## Probable 3-hydroxyisobutyrate dehydrogenase-like 1, mitochondrial (At4g29120), Arabidopsis thaliana

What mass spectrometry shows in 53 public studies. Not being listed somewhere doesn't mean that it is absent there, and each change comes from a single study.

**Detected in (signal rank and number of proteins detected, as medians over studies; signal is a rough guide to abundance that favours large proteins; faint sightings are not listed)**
- dry seed	rank 320 of 2800 (1 study)
- leaf epidermis	rank 720 of 3700 (1 study)
- seed	rank 910 of 4600 (2 studies, 860 to 960)
- leaf epidermis (Arabidopsis thaliana with Fusarium graminearum)	rank 940 of 3600 (1 study)
- leaf	rank 1000 of 2900 (10 studies, middle half 970 to 1100)
- whole plant	rank 1400 of 4600 (5 studies, 1200 to 1900)
- cell suspension culture	rank 1600 of 4800 (1 study)
- seedling	rank 1700 of 4300 (17 studies, middle half 1300 to 2200)
- seedling (Arabidopsis thaliana with Actinacidiphila bryophytorum)	rank 1300 of 2400 (1 study)
- seedling (Arabidopsis thaliana with Actinacidiphila cocklensis)	rank 1300 of 2400 (1 study)
- shoot	rank 1900 of 4400 (5 studies, 1400 to 3900)
- cultured cells	rank 1800 of 3500 (3 studies, 1200 to 2200)
- rosette	rank 1800 of 3100 (4 studies, 710 to 2500)
- root	rank 2500 of 5700 (6 studies, 1300 to 3800)

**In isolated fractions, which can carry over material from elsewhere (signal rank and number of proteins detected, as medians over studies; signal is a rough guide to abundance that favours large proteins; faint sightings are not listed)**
- seed, polysomes	rank 900 of 5300 (1 study)
- hypocotyl, cytosol	rank 760 of 2900 (1 study)
- seed, monosomes	rank 1400 of 6300 (1 study)
- cell suspension culture, soluble fraction	rank 1500 of 6000 (1 study)

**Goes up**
- seeds of Arabidopsis thaliana Col-0; 72 h vs 48 h after imbibition: 2.8× (n=3)
- seeds of Arabidopsis thaliana accession Cvi-0 vs seeds of Arabidopsis thaliana accession Col-0; Cvi-0 vs Col-0, imbibed seeds, monosomal fraction: 2.2× (n=3)
- seeds of Arabidopsis thaliana accession Cvi-0 vs seeds of Arabidopsis thaliana accession Col-0; Cvi-0 vs Col-0, imbibed seeds, polysomal fraction: 1.9× (n=3)

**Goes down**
- leaves of hydroponically grown Arabidopsis thaliana plants carrying dexamethasone-inducible Agrobacterium ipt (DEX:IPT); cold (5 °C, 7 days) at low light vs 20 °C at standard light, both with dexamethasone: 3×
- seeds of Arabidopsis thaliana Col-0; 48 h vs 26 h after imbibition: 3× (n=3)
- seeds of Arabidopsis thaliana accession Col-0; imbibed (48 h) vs freshly harvested seeds, polysomal fraction: 3.5× (n=3)
- whole seedlings of Arabidopsis thaliana Col-0 grown 3 days in the dark; 72 h white light vs 0 h (etiolated): 2.3× (n=3)
- seedlings of Arabidopsis thaliana bes1-D mutant; 150 mM NaCl for 2 days vs untreated, in bes1-D: 2.5× (n=3)